## rps-11 – Small ribosomal subunit protein uS17, Caenorhabditis elegans [Q20206]

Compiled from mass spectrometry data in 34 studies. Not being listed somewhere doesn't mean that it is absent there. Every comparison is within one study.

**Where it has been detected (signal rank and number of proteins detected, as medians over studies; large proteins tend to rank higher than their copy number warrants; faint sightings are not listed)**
* embryo | rank 43 of 1900 (1 study)
* gonad | rank 64 of 2500 (1 study)
* whole animal | rank 89 of 4300 (5 studies, 45 to 270)
* L4 larva | rank 55 of 1700 (1 study)
* adult worm | rank 64 of 2100 (1 study)
* whole organism | rank 100 of 4100 (6 studies, 39 to 240)
* whole body | rank 110 of 3300 (8 studies, middle half 83 to 270)
* larva | rank 120 of 3300 (1 study)
* intestine | rank 110 of 2100 (1 study)
* young adult | rank 200 of 3000 (4 studies, 75 to 390)
* germline | rank 120 of 720 (1 study)
* whole worm | rank 170 of 1400 (1 study)
* dauer larva | rank 380 of 3100 (1 study)

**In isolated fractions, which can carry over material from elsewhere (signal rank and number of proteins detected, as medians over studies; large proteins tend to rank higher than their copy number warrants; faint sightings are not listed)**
* whole animal, polysomes | rank 87 of 2900 (1 study)
* larva, soluble fraction | rank 61 of 790 (1 study)
* whole animal, insoluble fraction | rank 150 of 3900 (1 study)
* whole-animal lysate, soluble fraction | rank 160 of 4000 (1 study)
* whole-animal lysate, insoluble fraction | rank 130 of 2700 (1 study)

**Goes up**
* L3 larvae (exiting dauer) vs dauer larvae, in whole daf-2(e1370) mutant Caenorhabditis elegans larvae: 6-fold (n=3)
* added Hsp16.2 vs no added chaperone, in insoluble fraction of lysate from non-synchronized hsp-17 deletion Caenorhabditis elegans heated at 37 °C: 4.3-fold (n=4)

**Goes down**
* adult day 10 vs adult day 1, in single whole adult Caenorhabditis elegans worms: 2.9-fold (n=10)
* adult day 5 vs adult day 1, in single whole adult Caenorhabditis elegans worms: 3-fold (n=11)
* added Hsp17 vs no added chaperone, in soluble fraction of lysate from non-synchronized hsp-17 deletion Caenorhabditis elegans heated at 37 °C: 1.5-fold (n=4)
* day 5 vs day 1 of adulthood, wild type, in whole adult C. elegans worms: 3.1-fold (n=4)
* day 15 vs day 1 of adulthood, wild type, in whole adult C. elegans worms: 3.3-fold (n=4)
* tif-1A RNAi vs control RNAi at adult day 12, in whole adult Caenorhabditis elegans worms fed E. coli HT115: 1.5-fold (n=5)
* adult day 12 vs adult day 2, both control RNAi, in whole adult Caenorhabditis elegans worms fed E. coli HT115: 1.9-fold (n=5)

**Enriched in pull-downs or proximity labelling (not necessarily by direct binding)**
* TurboID::PRG-1 pull-down vs TurboID::PIE-1 3'UTR control, in TurboID proximity-labelling pull-downs from adult Caenorhabditis elegans: 2.3-fold (n=3)
* UV-crosslinked vs non-crosslinked oligo(dT) capture, wild type, in oligo(dT) pull-downs from young adult wild-type Caenorhabditis elegans worms: 7.8-fold (n=2)
* UV-crosslinked vs non-crosslinked oligo(dT) capture, vhl-1(ok161) mutant, in oligo(dT) pull-downs from young adult vhl-1(ok161) mutant Caenorhabditis elegans worms: 6.8-fold (n=2)